Protein content of human kidney transplant biopsies with BK polyomavirus nephropathy (FFPE) [1-314 of 1258]

BK polyomavirus lies dormant in the urinary tract and can reactivate under transplant immunosuppression, infecting tubular epithelium and causing inflammation and scarring that can resemble rejection under the microscope. Formalin-fixed, paraffin-embedded biopsies diagnosed with this nephropathy were analysed by label-free mass spectrometry of the human proteome.

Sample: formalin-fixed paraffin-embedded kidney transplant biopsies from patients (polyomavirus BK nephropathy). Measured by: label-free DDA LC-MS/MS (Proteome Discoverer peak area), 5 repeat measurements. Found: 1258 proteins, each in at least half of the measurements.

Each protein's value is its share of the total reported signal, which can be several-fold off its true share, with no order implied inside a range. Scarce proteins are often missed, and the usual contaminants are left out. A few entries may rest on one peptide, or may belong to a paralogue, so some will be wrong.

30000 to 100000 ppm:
ACTA2 [P62736]; ACTB [P60709]; H4C1 [P62805].

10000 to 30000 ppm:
ALB [P02768]; GAPDH [P04406]; H2AC1 [Q96QV6]; H2AC12 [Q96KK5]; H2AC20 [Q16777]; H2AZ1 [P0C0S5]; H2BC11 [P06899]; H2BC12 [O60814]; HBB [P68871]; KRT7 [P08729]; KRT8 [P05787]; TUBA1A [Q71U36].
TUBA4A [P68366]; VIM [P08670].

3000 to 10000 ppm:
ALDOB [P05062]; ATP5F1A [P25705]; ATP5F1B [P06576]; EEF1A1 [P68104]; ENO1 [P06733]; GATM [P50440]; HBA1 [P69905]; HBD [P02042]; HNRNPA2B1 [P22626]; HSPA8 [P11142]; KRT18 [P05783]; LDHB [P07195]; PRDX1 [Q06830]; SLC25A5 [P05141]; TUBB [P07437]; TUBB2A [Q13885]; TUBB2B [Q9BVA1]; TUBB3 [Q13509]; TUBB4A [P04350]; TUBB4B [P68371]; TUBB6 [Q9BUF5].
UBC [P0CG48].

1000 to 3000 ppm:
ACAA2 [P42765]; ACADM [P11310]; ACADVL [P49748]; ACAT1 [P24752]; ACO2 [Q99798]; ACSM2A [Q08AH3]; ACSM2B [Q68CK6]; ACTN1 [P12814]; ACTN4 [O43707]; ACTR2 [P61160]; ACY1 [Q03154]; AGMAT [Q9BSE5]; AIFM1 [O95831]; ALDH2 [P05091]; ALDH4A1 [P30038]; ALDH6A1 [Q02252]; ANXA2 [P07355]; ANXA4 [P09525]; ANXA5 [P08758]; ANXA6 [P08133].
ARF3 [P61204]; ARPC4 [P59998]; ASS1 [P00966]; ATP5PO [P48047]; BDH2 [Q9BUT1]; CBR1 [P16152]; CFL1 [P23528]; CNDP2 [Q96KP4]; COL18A1 [P39060]; COL6A3 [P12111]; CRYAB [P02511]; CRYZ [Q08257]; CTSD [P07339]; DECR1 [Q16698]; DES [P17661]; ECH1 [Q13011]; ECHS1 [P30084]; EEF2 [P13639]; EIF4A1 [P60842]; EIF4A2 [Q14240].
EZR [P15311]; FBP1 [P09467]; FTL [P02792]; GLUD1 [P00367]; GOT2 [P00505]; GPX3 [P22352]; GSTP1 [P09211]; H1-2 [P16403]; H3-3A [P84243]; HADHA [P40939]; HADHB [P55084]; HLA-A [P04439]; HLA-B [P01889]; HLA-C [P10321]; HNRNPA1 [P09651]; HNRNPC [P07910]; HNRNPK [P61978]; HNRNPU [Q00839]; HSP90AA1 [P07900]; HSP90AB1 [P08238].
HSP90B1 [P14625]; HSPA1B [P0DMV9]; HSPA5 [P11021]; HSPA6 [P17066]; HSPA9 [P38646]; HSPB1 [P04792]; HSPD1 [P10809]; HSPE1 [P61604]; IDH2 [P48735]; IGHG1 [P01857]; IGKC [P01834]; KRT19 [P08727]; LDHA [P00338]; LYZ [P61626]; MDH2 [P40926]; MSN [P26038]; MT-CO2 [P00403]; MYH10 [P35580]; MYH14 [Q7Z406]; MYH9 [P35579].
PCK2 [Q16822]; PDHA1 [P08559]; PDIA3 [P30101]; PDIA6 [Q15084]; PEBP1 [P30086]; PFN1 [P07737]; PGK1 [P00558]; PHB2 [Q99623]; PKM [P14618]; PPIA [P62937]; PPIB [P23284]; PRDX2 [P32119]; PRDX3 [P30048]; PRDX6 [P30041]; RAB10 [P61026]; RAB1A [P62820]; RDX [P35241]; RPL7A [P62424]; RPS3 [P23396]; RPS8 [P62241].
RPSA [P08865]; SLC25A4 [P12235]; SLC25A6 [P12236]; SOD2 [P04179]; SRSF3 [P84103]; TAGLN [Q01995]; TKT [P29401]; TPI1 [P60174]; TPM1 [P09493]; TPM2 [P07951]; TPM3 [P06753]; TPM4 [P67936]; TRAP1 [Q12931]; TST [Q16762]; TUFM [P49411]; YWHAB [P31946]; YWHAE [P62258]; YWHAG [P61981]; YWHAH [Q04917]; YWHAQ [P27348].
YWHAZ [P63104].

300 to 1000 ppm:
ACAA1 [P09110]; ACTR3 [P61158]; AHCY [P23526]; AK2 [P54819]; AKR1A1 [P14550]; ALDH1A1 [P00352]; ALDH1B1 [P30837]; ALDH7A1 [P49419]; ALDOA [P04075]; ALDOC [P09972].
ANPEP [P15144]; ANXA1 [P04083]; APOA1 [P02647]; ARF4 [P18085]; ARHGDIA [P52565]; ARPC5 [O15511]; ATP1A1 [P05023]; ATP1B1 [P05026]; ATP5F1C [P36542]; ATP6V1A [P38606].
ATP6V1B2 [P21281]; BGN [P21810]; BHMT2 [Q9H2M3]; CA2 [P00918]; CALR [P27797]; CANX [P27824]; CAPZA2 [P47755]; CAT [P04040]; CD74 [P04233]; CDC42 [P60953].
CLTC [Q00610]; COL1A2 [P08123]; CTSC [P53634]; CUBN [O60494]; CYB5R3 [P00387]; CYCS [P99999]; DDX17 [Q92841]; DDX39B [Q13838]; DDX5 [P17844]; DLD [P09622].
DLST [P36957]; DPEP1 [P16444]; ECI1 [P42126]; EHHADH [Q08426]; EIF4A3 [P38919]; ETFA [P13804]; ETFB [P38117]; FLNA [P21333]; FLNB [O75369]; GANAB [Q14697].
GDI2 [P50395]; GGT5 [P36269]; GLYATL1 [Q969I3]; GNAI2 [P04899]; GNAI3 [P08754]; GNAS [P63092]; GNS [P15586]; GPI [P06744]; GSN [P06396]; GSTK1 [Q9Y2Q3].
GSTO1 [P78417]; HADH [Q16836]; HIBCH [Q6NVY1]; HLA-DRA [P01903]; HLA-DRB1 [P01911]; HNRNPA3 [P51991]; HNRNPD [Q14103]; HNRNPDL [O14979]; HNRNPM [P52272]; HSD17B10 [Q99714].
HSD17B4 [P51659]; IGHM [P01871]; IGLC7 [A0M8Q6]; ILF2 [Q12905]; LAMP2 [P13473]; LAP3 [P28838]; LCP1 [P13796]; LMNA [P02545]; MDH1 [P40925]; MGST3 [O14880].
MYL6 [P60660]; NHERF1 [O14745]; NME1 [P15531]; NME2 [P22392]; P0DOX7 (Immunoglobulin kappa light chain); P4HB [P07237]; PBLD [P30039]; PCBP1 [Q15365]; PCBP2 [Q15366]; PCK1 [P35558].
PFKL [P17858]; PHB1 [P35232]; PKLR [P30613]; PLS3 [P13797]; PNP [P00491]; PRDX5 [P30044]; PRELP [P51888]; PSMB10 [P40306]; PTBP1 [P26599]; RAB11A [P62491].
RAB11B [Q15907]; RAB14 [P61106]; RAB5C [P51148]; RAB8A [P61006]; RACK1 [P63244]; RALY [Q9UKM9]; RBMX [P38159]; RIDA [P52758]; RPL11 [P62913]; RPL14 [P50914].
RPL22 [P35268]; RPL23A [P62750]; RPL24 [P83731]; RPL4 [P36578]; RPL6 [Q02878]; RPL9 [P32969]; RPLP0 [P05388]; RPLP1 [P05386]; RPS10 [P46783]; RPS13 [P62277].
RPS14 [P62263]; RPS16 [P62249]; RPS18 [P62269]; RPS2 [P15880]; RPS23 [P62266]; RPS28 [P62857]; RPS4X [P62701]; RPS7 [P62081]; SDHA [P31040]; SERPINA1 [P01009].
SET [Q01105]; SHMT1 [P34896]; SLC25A11 [Q02978]; SLC25A3 [Q00325]; SNRPD3 [P62318]; SNRPE [P62304]; SRSF7 [Q16629]; SUCLG2 [Q96I99]; SYNCRIP [O60506]; SYPL1 [Q16563].
TAGLN2 [P37802]; TGM2 [P21980]; THY1 [P04216]; TLN1 [Q9Y490]; TMEM109 [Q9BVC6]; TMT1A [Q9H8H3]; UGT1A9 [O60656]; UGT2B7 [P16662]; UQCRC2 [P22695]; VAT1 [Q99536].
VCL [P18206]; VCP [P55072]; VDAC1 [P21796]; VDAC2 [P45880].

Histones, vimentin, smooth-muscle actin and tubulins are prominent, which fits a cell-dense, inflamed and remodelling tissue, while tubular enzymes such as aldolase B and glycine amidinotransferase are still detected. Myeloperoxidase, a neutrophil enzyme, also appears. Viral proteins make up at most a negligible share of the identifications, so the list essentially describes the host tissue.